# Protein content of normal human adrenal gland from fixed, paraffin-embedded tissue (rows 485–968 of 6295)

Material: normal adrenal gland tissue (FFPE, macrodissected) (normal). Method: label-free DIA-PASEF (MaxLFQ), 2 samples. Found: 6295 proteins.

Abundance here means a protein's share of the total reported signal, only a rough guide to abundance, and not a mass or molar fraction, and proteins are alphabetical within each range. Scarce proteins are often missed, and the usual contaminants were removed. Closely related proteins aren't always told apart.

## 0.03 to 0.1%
gene	protein
ABCB1	ATP-dependent translocase ABCB1
ABHD10	Palmitoyl-protein thioesterase ABHD10, mitochondrial
ACOT1	Acyl-coenzyme A thioesterase 1
ACSF2	Medium-chain acyl-CoA ligase ACSF2, mitochondrial
ACSF3	Malonate--CoA ligase ACSF3, mitochondrial
ACSS3	Acyl-CoA synthetase short-chain family member 3, mitochondrial
ACTR2	Actin-related protein 2
ADH1A	Alcohol dehydrogenase 1A
AHNAK	Neuroblast differentiation-associated protein AHNAK
AK2	Adenylate kinase 2, mitochondrial
AKR1B15	Aldo-keto reductase family 1 member B15
ALDH1A2	Retinal dehydrogenase 2
AP2S1	AP-2 complex subunit sigma
APOA2	Apolipoprotein A-II
APOB	Apolipoprotein B-100
ARCN1	Coatomer subunit delta
ARF3/ARF1	ADP-ribosylation factor 3
ARPC2	Actin-related protein 2/3 complex subunit 2
AS3MT	Arsenite methyltransferase
ATP5F1EP2	ATP synthase subunit epsilon-like protein, mitochondrial
BCAP31	B-cell receptor-associated protein 31
BLVRA	Biliverdin reductase A
BMPR2	Bone morphogenetic protein receptor type-2
C1QB	Complement C1q subcomponent subunit B
CALR	Calreticulin
CANX	Calnexin
CAPZA2	F-actin-capping protein subunit alpha-2
CCT2	T-complex protein 1 subunit beta
CCT3	T-complex protein 1 subunit gamma
CCT4	T-complex protein 1 subunit delta
CCT5	T-complex protein 1 subunit epsilon
CDK4	Cyclin-dependent kinase 4
CHCHD3	MICOS complex subunit MIC19
CLTB	Clathrin light chain B
CNDP2	Cytosolic non-specific dipeptidase
COMT	Catechol O-methyltransferase
COPG1	Coatomer subunit gamma-1
COX6C	Cytochrome c oxidase subunit 6C
CPNE3	Copine-3
CPT1A	Carnitine O-palmitoyltransferase 1, liver isoform
CTSA	Lysosomal protective protein
CTSB	Cathepsin B
CYB5A	Cytochrome b5
DARS1	Aspartate--tRNA ligase, cytoplasmic
DCTN2	Dynactin subunit 2
DDAH1	N(G),N(G)-dimethylarginine dimethylaminohydrolase 1
DDX17	Probable ATP-dependent RNA helicase DDX17
DHCR7	7-dehydrocholesterol reductase
DHX9	ATP-dependent RNA helicase A
DKC1	H/ACA ribonucleoprotein complex subunit DKC1
DYNLL1	Dynein light chain 1, cytoplasmic
EIF3A	Eukaryotic translation initiation factor 3 subunit A
EIF3CL/EIF3C	Eukaryotic translation initiation factor 3 subunit C-like protein
EIF3G	Eukaryotic translation initiation factor 3 subunit G
EMD	Emerin
EMILIN1	EMILIN-1
ENO2	Gamma-enolase
ERLIN2	Erlin-2
ESYT1	Extended synaptotagmin-1
FAH	Fumarylacetoacetase
FAM162A	Protein FAM162A
FAU	Ubiquitin-like FUBI-ribosomal protein eS30 fusion protein
FBLN1	Fibulin-1
FIS1	Mitochondrial fission 1 protein
FSCN1	Fascin
FTL	Ferritin light chain
GET3	ATPase GET3
GLA	Alpha-galactosidase A
GLB1	Beta-galactosidase
GLS	Glutaminase kidney isoform, mitochondrial
GSTT1	Glutathione S-transferase theta-1
HACD3	Very-long-chain (3R)-3-hydroxyacyl-CoA dehydratase 3
HDHD3	Haloacid dehalogenase-like hydrolase domain-containing protein 3
HMGB2	High mobility group protein B2
HSPA12A	Heat shock 70 kDa protein 12A
HSPA4	Heat shock 70 kDa protein 4
HYOU1	Hypoxia up-regulated protein 1
IARS2	Isoleucine--tRNA ligase, mitochondrial
IDH3G	Isocitrate dehydrogenase [NAD] subunit gamma, mitochondrial
ILF2	Interleukin enhancer-binding factor 2
IQGAP1	Ras GTPase-activating-like protein IQGAP1
LAMB1	Laminin subunit beta-1
LGALS1	Galectin-1
LGALS3	Galectin-3
LGALS3BP	Galectin-3-binding protein
LMAN1	Protein ERGIC-53
LRPPRC	Leucine-rich PPR motif-containing protein, mitochondrial
MAGOHB	Protein mago nashi homolog 2
MCEE	Methylmalonyl-CoA epimerase, mitochondrial
MFAP4	Microfibril-associated glycoprotein 4
MT-ND4	NADH-ubiquinone oxidoreductase chain 4
MTX2	Metaxin-2
MYH10	Myosin-10
MYO1C	Unconventional myosin-Ic
NCBP3	Nuclear cap-binding protein subunit 3
NCKAP1L	Nck-associated protein 1-like
NDRG2	Protein NDRG2
NDUFB10	NADH dehydrogenase [ubiquinone] 1 beta subcomplex subunit 10
NDUFB4	NADH dehydrogenase [ubiquinone] 1 beta subcomplex subunit 4
NIPSNAP1	Protein NipSnap homolog 1
NQO1	NAD(P)H dehydrogenase [quinone] 1
NSF	Vesicle-fusing ATPase
NUCKS1	Nuclear ubiquitous casein and cyclin-dependent kinase substrate 1
NUP188	Nucleoporin NUP188
PAFAH1B1	Platelet-activating factor acetylhydrolase IB subunit beta
PDHA1	Pyruvate dehydrogenase E1 component subunit alpha, somatic form, mitochondrial
PDHB	Pyruvate dehydrogenase E1 component subunit beta, mitochondrial
PDXK	Pyridoxal kinase
PHYHIP	Phytanoyl-CoA hydroxylase-interacting protein
PLEKHA6	Pleckstrin homology domain-containing family A member 6
PMPCA	Mitochondrial-processing peptidase subunit alpha
PRELP	Prolargin
PRKAA1	5'-AMP-activated protein kinase catalytic subunit alpha-1
PRKDC	DNA-dependent protein kinase catalytic subunit
PRXL2A	Peroxiredoxin-like 2A
PSMA7	Proteasome subunit alpha type-7
PSMB4	Proteasome subunit beta type-4
PSMC2	26S proteasome regulatory subunit 7
RAB5C	Ras-related protein Rab-5C
RAC1	Ras-related C3 botulinum toxin substrate 1
RAN	GTP-binding nuclear protein Ran
RDH11	Retinol dehydrogenase 11
RHOC	Rho-related GTP-binding protein RhoC
RPAP3	RNA polymerase II-associated protein 3
RPL10A	Large ribosomal subunit protein uL1
RPL11	Large ribosomal subunit protein uL5
RPL18A	Large ribosomal subunit protein eL20
RPL6	Large ribosomal subunit protein eL6
RPLP0	Large ribosomal subunit protein uL10
RPS12	Small ribosomal subunit protein eS12
RSU1	Ras suppressor protein 1
S100A9	Protein S100-A9
SAMHD1	Deoxynucleoside triphosphate triphosphohydrolase SAMHD1
SAMM50	Sorting and assembly machinery component 50 homolog
SEPTIN9	Septin-9
SFXN1	Sideroflexin-1
SLC27A1	Long-chain fatty acid transport protein 1
SLC4A1	Band 3 anion transport protein
SMARCA5	SWI/SNF-related matrix-associated actin-dependent regulator of chromatin subfamily A member 5
SNCG	Gamma-synuclein
SORD	Sorbitol dehydrogenase
SPCS2	Signal peptidase complex subunit 2
SPECC1L	Cytospin-A
SSR4	Translocon-associated protein subunit delta
TAOK2	Serine/threonine-protein kinase TAO2
TGFBI	Transforming growth factor-beta-induced protein ig-h3
TMED9	Transmembrane emp24 domain-containing protein 9
TMEM109	Voltage-gated monoatomic cation channel TMEM109
TRIM28	Transcription intermediary factor 1-beta
TUBB2A	Tubulin beta-2A chain
TUBB3	Tubulin beta-3 chain
TXNRD2	Thioredoxin reductase 2, mitochondrial
UQCRC1	Cytochrome b-c1 complex subunit 1, mitochondrial
USP14	Ubiquitin carboxyl-terminal hydrolase 14
VAC14	Protein VAC14 homolog
XRCC6	X-ray repair cross-complementing protein 6
YWHAH	14-3-3 protein eta

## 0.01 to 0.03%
gene	protein
ABCB7	Iron-sulfur clusters transporter ABCB7, mitochondrial
ABCD3	ATP-binding cassette sub-family D member 3
ABCF1	ATP-binding cassette sub-family F member 1
ABCF3	ATP-binding cassette sub-family F member 3
ACAA1	3-ketoacyl-CoA thiolase, peroxisomal
ACP1	Low molecular weight phosphotyrosine protein phosphatase
ACP2	Lysosomal acid phosphatase
AFG3L2	Mitochondrial inner membrane m-AAA protease component AFG3L2
AHSA1	Activator of 90 kDa heat shock protein ATPase homolog 1
AKR1C3	Aldo-keto reductase family 1 member C3
ALDH4A1	Delta-1-pyrroline-5-carboxylate dehydrogenase, mitochondrial
ALDH5A1	Succinate-semialdehyde dehydrogenase, mitochondrial
ALDH6A1	Methylmalonate-semialdehyde/malonate-semialdehyde dehydrogenase [acylating], mitochondrial
ALDOC	Fructose-bisphosphate aldolase C
ALG5	Dolichyl-phosphate beta-glucosyltransferase
ANXA1	Annexin A1
ANXA4	Annexin A4
ANXA7	Annexin A7
AP1G1	AP-1 complex subunit gamma-1
AP1M1	AP-1 complex subunit mu-1
AP2B1	AP-2 complex subunit beta
AP3B1	AP-3 complex subunit beta-1
APEH	Acylamino-acid-releasing enzyme
ARHGAP1	Rho GTPase-activating protein 1
ARHGDIB	Rho GDP-dissociation inhibitor 2
ARPC3	Actin-related protein 2/3 complex subunit 3
ARPC5L	Actin-related protein 2/3 complex subunit 5-like protein
ASPH	Aspartyl/asparaginyl beta-hydroxylase
ATAD3A	ATPase family AAA domain-containing protein 3A
ATIC	Bifunctional purine biosynthesis protein ATIC
ATP1B1	Sodium/potassium-transporting ATPase subunit beta-1
ATP2B4	Plasma membrane calcium-transporting ATPase 4
ATP5IF1	ATPase inhibitor, mitochondrial
ATP5PD	ATP synthase peripheral stalk subunit d, mitochondrial
ATP6V1B2	V-type proton ATPase subunit B, brain isoform
ATP6V1D	V-type proton ATPase subunit D
ATP6V1G1	V-type proton ATPase subunit G 1
BCAT2	Branched-chain-amino-acid aminotransferase, mitochondrial
BCS1L	Mitochondrial chaperone BCS1
BDH2	Dehydrogenase/reductase SDR family member 6
BLVRB	Flavin reductase (NADPH)
BTF3L4	Transcription factor BTF3 homolog 4
C11orf54	Ester hydrolase C11orf54
CALB2	Calretinin
CALU	Calumenin
CAMK2D	Calcium/calmodulin-dependent protein kinase type II subunit delta
CAND1	Cullin-associated NEDD8-dissociated protein 1
CAPNS1	Calpain small subunit 1
CARHSP1	Calcium-regulated heat-stable protein 1
CARS2	Probable cysteine--tRNA ligase, mitochondrial
CAVIN2	Caveolae-associated protein 2
CCDC47	PAT complex subunit CCDC47
CD14	Monocyte differentiation antigen CD14
CHCHD6	MICOS complex subunit MIC25
CHID1	Chitinase domain-containing protein 1
CLIC1	Chloride intracellular channel protein 1
CLTA	Clathrin light chain A
CMBL	Carboxymethylenebutenolidase homolog
COASY	Bifunctional coenzyme A synthase
COL12A1	Collagen alpha-1(XII) chain
COPA	Coatomer subunit alpha
COPB1	Coatomer subunit beta
COQ6	Ubiquinone biosynthesis monooxygenase COQ6, mitochondrial
CORO1B	Coronin-1B
CORO1C	Coronin-1C
COX5B	Cytochrome c oxidase subunit 5B, mitochondrial
COX6B1	Cytochrome c oxidase subunit 6B1
CP	Ceruloplasmin
CPNE1	Copine-1
CPT2	Carnitine O-palmitoyltransferase 2, mitochondrial
CRAT	Carnitine O-acetyltransferase
CTNNA1	Catenin alpha-1
CTTN	Src substrate cortactin
CYC1	Cytochrome c1, heme protein, mitochondrial
DBNL	Drebrin-like protein
DBT	Lipoamide acyltransferase component of branched-chain alpha-keto acid dehydrogenase complex, mitochondrial
DCN	Decorin
DEFA1	Neutrophil defensin 1
DGUOK	Deoxyguanosine kinase, mitochondrial
DIABLO	Diablo IAP-binding mitochondrial protein
DLAT	Dihydrolipoyllysine-residue acetyltransferase component of pyruvate dehydrogenase complex, mitochondrial
DNAJB1	DnaJ homolog subfamily B member 1
DNM2	Dynamin-2
DNM3	Dynamin-3
DNPEP	Aspartyl aminopeptidase
DPP3	Dipeptidyl peptidase 3
DUT	Deoxyuridine 5'-triphosphate nucleotidohydrolase, mitochondrial
ECHS1	Enoyl-CoA hydratase, mitochondrial
ECI1	Enoyl-CoA delta isomerase 1, mitochondrial
EEF1D	Elongation factor 1-delta
EFHD2	EF-hand domain-containing protein D2
EIF1AX	Eukaryotic translation initiation factor 1A, X-chromosomal
EIF3L	Eukaryotic translation initiation factor 3 subunit L
EIF4E	Eukaryotic translation initiation factor 4E
EIF4G1	Eukaryotic translation initiation factor 4 gamma 1
EIF4H	Eukaryotic translation initiation factor 4H
EPB41L3	Band 4.1-like protein 3
EPN1	Epsin-1
ESD	S-formylglutathione hydrolase
EXOC3L4	Exocyst complex component 3-like protein 4
F2	Prothrombin
FASN	Fatty acid synthase
FBP1	Fructose-1,6-bisphosphatase 1
FDPS	Farnesyl pyrophosphate synthase
FERMT3	Fermitin family homolog 3
FTH1	Ferritin heavy chain
FUBP1	Far upstream element-binding protein 1
FUCA1	Tissue alpha-L-fucosidase
FUNDC2	FUN14 domain-containing protein 2
GBP2	Guanylate-binding protein 2
GC	Vitamin D-binding protein
GLOD4	Glyoxalase domain-containing protein 4
GNA11	Guanine nucleotide-binding protein subunit alpha-11
GNA13	Guanine nucleotide-binding protein subunit alpha-13
GOT1	Aspartate aminotransferase, cytoplasmic
GSR	Glutathione reductase, mitochondrial
GSTM2	Glutathione S-transferase Mu 2
GYG1	Glycogenin-1
H1-10	Histone H1.10
HCLS1	Hematopoietic lineage cell-specific protein
HEBP1	Heme-binding protein 1
HEXA	Beta-hexosaminidase subunit alpha
HINT1	Adenosine 5'-monophosphoramidase HINT1
HK1	Hexokinase-1
HMGN4	High mobility group nucleosome-binding domain-containing protein 4
HNRNPF	Heterogeneous nuclear ribonucleoprotein F
HSD17B12	Very-long-chain 3-oxoacyl-CoA reductase
HSDL1	Inactive hydroxysteroid dehydrogenase-like protein 1
HSP90AB2P	Putative heat shock protein HSP 90-beta 2
HTATIP2	Protein HTATIP2
IDH2	Isocitrate dehydrogenase [NADP], mitochondrial
IFI30	Gamma-interferon-inducible lysosomal thiol reductase
IGHG2	Immunoglobulin heavy constant gamma 2
IGHV3-74	Immunoglobulin heavy variable 3-74
IGKV4-1	Immunoglobulin kappa variable 4-1
ILK	Scaffold protein ILK
ILVBL	2-hydroxyacyl-CoA lyase 2
INA	Alpha-internexin
INHBE	Inhibin beta E chain
IQGAP2	Ras GTPase-activating-like protein IQGAP2
IVD	Isovaleryl-CoA dehydrogenase, mitochondrial
KCTD12	BTB/POZ domain-containing protein KCTD12
KIF5B	Kinesin-1 heavy chain
LACTB2	Endoribonuclease LACTB2
LAMA5	Laminin subunit alpha-5
LAMB2	Laminin subunit beta-2
LAMC1	Laminin subunit gamma-1
LAMTOR3	Ragulator complex protein LAMTOR3
LARP4	La-related protein 4
LASP1	LIM and SH3 domain protein 1
LETM1	Mitochondrial proton/calcium exchanger protein
LPP	Lipoma-preferred partner
LRRC47	Leucine-rich repeat-containing protein 47
LUM	Lumican
MAP1B	Microtubule-associated protein 1B
MAP4	Microtubule-associated protein 4
MAT2A	S-adenosylmethionine synthase isoform type-2
MBOAT7	Membrane-bound acylglycerophosphatidylinositol O-acyltransferase MBOAT7
MCCC2	Methylcrotonoyl-CoA carboxylase beta chain, mitochondrial
MED12	Mediator of RNA polymerase II transcription subunit 12
MLEC	Malectin
MRPS34	Small ribosomal subunit protein mS34
MTCH2	Mitochondrial carrier homolog 2
MYADM	Myeloid-associated differentiation marker
MYL9	Myosin regulatory light polypeptide 9
MYOF	Myoferlin
NACA	Nascent polypeptide-associated complex subunit alpha, muscle-specific form
NAMPT	Nicotinamide phosphoribosyltransferase
NAP1L1	Nucleosome assembly protein 1-like 1
NAPA	Alpha-soluble NSF attachment protein
NCAM1	Neural cell adhesion molecule 1
NCBP2AS2	Protein NCBP2AS2
NCLN	BOS complex subunit NCLN
NDUFB5	NADH dehydrogenase [ubiquinone] 1 beta subcomplex subunit 5, mitochondrial
NDUFC2	NADH dehydrogenase [ubiquinone] 1 subunit C2
NDUFS1	NADH-ubiquinone oxidoreductase 75 kDa subunit, mitochondrial
NDUFS3	NADH dehydrogenase [ubiquinone] iron-sulfur protein 3, mitochondrial
NDUFV1	NADH dehydrogenase [ubiquinone] flavoprotein 1, mitochondrial
NDUFV2	NADH dehydrogenase [ubiquinone] flavoprotein 2, mitochondrial
NIBAN2	Protein Niban 2
NIPSNAP3A	Protein NipSnap homolog 3A
NME1	Nucleoside diphosphate kinase A
NSDHL	Sterol-4-alpha-carboxylate 3-dehydrogenase, decarboxylating
NSFL1C	NSFL1 cofactor p47
NUCB1	Nucleobindin-1
NUDC	Nuclear migration protein nudC
OAT	Ornithine aminotransferase, mitochondrial
OCIAD1	OCIA domain-containing protein 1
OPA1	Dynamin-like GTPase OPA1, mitochondrial
ORM1	Alpha-1-acid glycoprotein 1
OXCT1	Succinyl-CoA:3-ketoacid coenzyme A transferase 1, mitochondrial
PABPC1	Polyadenylate-binding protein 1
PACSIN3	Protein kinase C and casein kinase substrate in neurons protein 3
PALLD	Palladin
PCMT1	Protein-L-isoaspartate(D-aspartate) O-methyltransferase
PCYOX1	Prenylcysteine oxidase 1
PDCD6	Programmed cell death protein 6
PDCD6IP	Programmed cell death 6-interacting protein
PDIA4	Protein disulfide-isomerase A4
PDLIM1	PDZ and LIM domain protein 1
PDLIM2	PDZ and LIM domain protein 2
PDLIM7	PDZ and LIM domain protein 7
PGLS	6-phosphogluconolactonase
PGM1	Phosphoglucomutase-1
PGM5	Phosphoglucomutase-like protein 5
PGRMC2	Membrane-associated progesterone receptor component 2
PITRM1	Presequence protease, mitochondrial
PLBD2	Putative phospholipase B-like 2
PLD3	5'-3' exonuclease PLD3
PNPT1	Polyribonucleotide nucleotidyltransferase 1, mitochondrial
PON2	Serum paraoxonase/arylesterase 2
POTEI	POTE ankyrin domain family member I
PPP1CA	Serine/threonine-protein phosphatase PP1-alpha catalytic subunit
PPP2R1A	Serine/threonine-protein phosphatase 2A 65 kDa regulatory subunit A alpha isoform
PPT1	Palmitoyl-protein thioesterase 1
PRKAR2A	cAMP-dependent protein kinase type II-alpha regulatory subunit
PSMA2	Proteasome subunit alpha type-2
PSMA3	Proteasome subunit alpha type-3
PSMA6	Proteasome subunit alpha type-6
PSMB1	Proteasome subunit beta type-1
PSMB5	Proteasome subunit beta type-5
PSMC1	26S proteasome regulatory subunit 4
PSMC3	26S proteasome regulatory subunit 6A
PSMC4	26S proteasome regulatory subunit 6B
PSMD1	26S proteasome non-ATPase regulatory subunit 1
PSMD2	26S proteasome non-ATPase regulatory subunit 2
PSMD3	26S proteasome non-ATPase regulatory subunit 3
PSMD7	26S proteasome non-ATPase regulatory subunit 7
PSMD8	26S proteasome non-ATPase regulatory subunit 8
PSME1	Proteasome activator complex subunit 1
PTGES2	Prostaglandin E synthase 2
PTGFRN	Prostaglandin F2 receptor negative regulator
RAB14	Ras-related protein Rab-14
RAB2A	Ras-related protein Rab-2A
RAB6A	Ras-related protein Rab-6A
RAB8B	Ras-related protein Rab-8B
RARS1	Arginine--tRNA ligase, cytoplasmic
RBM14	RNA-binding protein 14
RBP1	Retinol-binding protein 1
REEP5	Receptor expression-enhancing protein 5
REEP6	Receptor expression-enhancing protein 6
RETSAT	All-trans-retinol 13,14-reductase
REXO1	RNA exonuclease 1 homolog
RHOG	Rho-related GTP-binding protein RhoG
RMDN2	Regulator of microtubule dynamics protein 2
RNPEP	Aminopeptidase B
RO60	RNA-binding protein RO60
RPL13A	Large ribosomal subunit protein uL13
RPL17	Large ribosomal subunit protein uL22
RPL19	Large ribosomal subunit protein eL19
RPL23	Large ribosomal subunit protein uL14
RPL27A	Large ribosomal subunit protein uL15
RPL28	Large ribosomal subunit protein eL28
RPL30	Large ribosomal subunit protein eL30
RPL36	Large ribosomal subunit protein eL36
RPL36AL	Ribosomal protein eL42-like
RPL9	Large ribosomal subunit protein uL6
RPS19	Small ribosomal subunit protein eS19
RPS24	Small ribosomal subunit protein eS24
RPS25	Small ribosomal subunit protein eS25
RPS27L	Ribosomal protein eS27-like
RPS5	Small ribosomal subunit protein uS7
RPS6	Small ribosomal subunit protein eS6
S100A8	Protein S100-A8
SACM1L	Phosphatidylinositol-3-phosphatase SAC1
SCAMP2	Secretory carrier-associated membrane protein 2
SCPEP1	Retinoid-inducible serine carboxypeptidase
SEC23A	Protein transport protein Sec23A
SEPTIN6	Septin-6
SET	Protein SET
SIAE	Sialate O-acetylesterase
SLC25A12	Electrogenic aspartate/glutamate antiporter SLC25A12, mitochondrial
SLC25A20	Mitochondrial carnitine/acylcarnitine carrier protein
SLC25A6	ADP/ATP translocase 3
SND1	Staphylococcal nuclease domain-containing protein 1
SNRPB	Small nuclear ribonucleoprotein-associated proteins B and B'
SNRPE	Small nuclear ribonucleoprotein E
SNTB1	Beta-1-syntrophin
SNX2	Sorting nexin-2
SNX5	Sorting nexin-5
SNX6	Sorting nexin-6
SPR	Sepiapterin reductase
SRP14	Signal recognition particle 14 kDa protein
SRPRB	Signal recognition particle receptor subunit beta
SRSF2	Serine/arginine-rich splicing factor 2
SRSF9	Serine/arginine-rich splicing factor 9
ST13	Hsc70-interacting protein
STAR	Steroidogenic acute regulatory protein, mitochondrial
STAT1	Signal transducer and activator of transcription 1-alpha/beta
STT3A	Dolichyl-diphosphooligosaccharide--protein glycosyltransferase subunit STT3A
STX4	Syntaxin-4
SUCLA2	Succinate--CoA ligase [ADP-forming] subunit beta, mitochondrial
SUCLG2	Succinate--CoA ligase [GDP-forming] subunit beta, mitochondrial
SYNCRIP	Heterogeneous nuclear ribonucleoprotein Q
SYNPO	Synaptopodin
TBC1D4	TBC1 domain family member 4
TCIRG1	V-type proton ATPase 116 kDa subunit a 3
TGM2	Protein-glutamine gamma-glutamyltransferase 2
TIMM44	Mitochondrial import inner membrane translocase subunit TIM44
TINAGL1	Tubulointerstitial nephritis antigen-like
TKFC	Triokinase/FMN cyclase
TMCO1	Calcium load-activated calcium channel
TMED4	Transmembrane emp24 domain-containing protein 4
TMED7	Transmembrane emp24 domain-containing protein 7
TMEM126A	Transmembrane protein 126A
TMEM14C	Transmembrane protein 14C
TMOD1	Tropomodulin-1
TNRC18	Trinucleotide repeat-containing gene 18 protein
TNXB	Tenascin-X
TPM1	Tropomyosin alpha-1 chain
TPT1	Translationally-controlled tumor protein
TXN	Thioredoxin
TXNRD1	Thioredoxin reductase 1, cytoplasmic
UBE2L3	Ubiquitin-conjugating enzyme E2 L3
UBE2N	Ubiquitin-conjugating enzyme E2 N
UBE2V1	Ubiquitin-conjugating enzyme E2 variant 1
UGP2	UTP--glucose-1-phosphate uridylyltransferase
UQCRFS1	Cytochrome b-c1 complex subunit Rieske, mitochondrial
VAMP3	Vesicle-associated membrane protein 3
VDAC1	Non-selective voltage-gated ion channel VDAC1
VPS29	Vacuolar protein sorting-associated protein 29
VPS35	Vacuolar protein sorting-associated protein 35
WBP2	WW domain-binding protein 2
XDH	Xanthine dehydrogenase/oxidase
YWHAB	14-3-3 protein beta/alpha
ZDBF2	DBF4-type zinc finger-containing protein 2
ZYX	Zyxin